== Phosphatidylinositol-3-phosphatase SAC1 (SACM1L), Equus caballus ==

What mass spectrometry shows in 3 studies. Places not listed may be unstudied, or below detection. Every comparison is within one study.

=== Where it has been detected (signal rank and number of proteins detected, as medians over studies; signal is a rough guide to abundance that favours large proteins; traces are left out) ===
  deep digital flexor tendon; #1500 of 3900 (1 study)
  myofibroblasts; #1400 of 3200 (1 study)
  common digital extensor tendon; #1700 of 3800 (1 study)
  superficial digital flexor tendon; #1900 of 4600 (1 study)
  left ventricle; #2400 of 4500 (1 study)
  right atrium; #2600 of 4800 (1 study)
  right ventricle; #2800 of 4600 (1 study)
  left atrium; #2800 of 4500 (1 study)